JAML – Junctional adhesion molecule-like in Homo sapiens

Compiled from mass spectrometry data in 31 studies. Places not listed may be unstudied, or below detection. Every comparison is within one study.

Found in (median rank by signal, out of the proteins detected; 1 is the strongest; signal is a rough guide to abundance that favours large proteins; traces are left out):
• bronchoalveolar lavage fluid | rank 700 of 1800 (1 study)
• urine | rank 660 of 1000 (2 studies, 350 to 970)
• amniotic fluid | rank 970 of 1700 (2 studies, 900 to 1000)
• blood neutrophils | rank 1600 of 4000 (7 studies, 1200 to 2400)
• surgical drain fluid | rank 1100 of 1700 (1 study)
• sputum | rank 1500 of 2600 (1 study)
• AML cells | rank 2400 of 6000 (1 study)
• T cells | rank 2100 of 4400 (1 study)
• neutrophils | rank 1900 of 3200 (3 studies)
• CD4+ T cells | rank 3100 of 7700 (2 studies, 3000 to 3100)
• NB4 cells | rank 2600 of 3800 (1 study)
• colon | rank 3000 of 4800 (1 study)
• monocyte-derived macrophages | rank 3300 of 5000 (2 studies, 3000 to 3700)
• peripheral blood mononuclear cells | rank 4600 of 6600 (1 study)
• iPSC-derived macrophages | rank 6300 of 9100 (1 study)

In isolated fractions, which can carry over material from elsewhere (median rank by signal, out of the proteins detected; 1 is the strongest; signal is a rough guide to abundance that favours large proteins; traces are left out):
• KOPN-8 cells, cell surface | rank 300 of 2100 (1 study)

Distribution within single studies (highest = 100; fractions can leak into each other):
• KOPN-8 cells cell surface 100

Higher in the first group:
• urine of adult people; CKD stage 5 vs CKD stage 1: 4.6× (n=9)
• urine of people in living kidney transplantation; recipients 4 weeks after transplantation vs donors before transplantation: 2× (n=23)

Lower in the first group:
• extracellular vesicles isolated from human amniotic fluid; term vs second trimester gestation: 4.2× (n=6)
• IL-2 expanded human MAIT cells isolated from blood and cultured; stimulation (anti-CD3/CD28, IL-12, IL-18, 18 h) vs IL-2 only: 1.7× (n=4)

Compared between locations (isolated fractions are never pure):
• Homo sapiens CD4+ T cells; membrane/organelle fraction vs cytosol, resting cells: 2.1× higher (n=3)
• Homo sapiens; low-density vs normal-density neutrophils, both from G-CSF-treated donors: 9.7× lower (n=6)

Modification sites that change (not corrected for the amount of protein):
• Y339 tyrosine phosphorylation (Q86YT9): human TMD8 B-cell lymphoma cells expressing analog-sensitive CSK-T266G; 3-IB-PP1 (15 min) vs DMSO: 2.2× higher (n=2)
• Y339 tyrosine phosphorylation (Q86YT9): human TMD8 B-cell lymphoma cells; CSK inhibitor (15 min) vs DMSO: 3.9× higher (n=3)
• Y361 tyrosine phosphorylation (Q86YT9): human TMD8 B-cell lymphoma cells; CSK inhibitor (15 min) vs DMSO: 2.6× higher (n=3)